# Prdx6b (Peroxiredoxin-6), Mus musculus [Q8BG37]

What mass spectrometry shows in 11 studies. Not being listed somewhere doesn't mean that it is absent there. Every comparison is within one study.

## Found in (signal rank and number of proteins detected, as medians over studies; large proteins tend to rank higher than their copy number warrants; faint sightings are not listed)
thymus | #350 of 8000 (1 study)
sperm | #370 of 4200 (3 studies, 270 to 970)
tendon | #610 of 2300 (1 study)
testis | #1700 of 3600 (3 studies, 850 to 1900)

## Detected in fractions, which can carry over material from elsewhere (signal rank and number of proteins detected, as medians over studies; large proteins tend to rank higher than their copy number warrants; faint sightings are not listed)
cultured cancer cell lines, extracellular vesicles | #300 of 1400 (1 study)

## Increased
12 weeks high-fat diet vs chow diet, in wild type, in brown adipose tissue of mice: 2.1-fold (n=4)
4 weeks vs 1 week of age, in liver of C57BL/6J mice: 2-fold (n=10)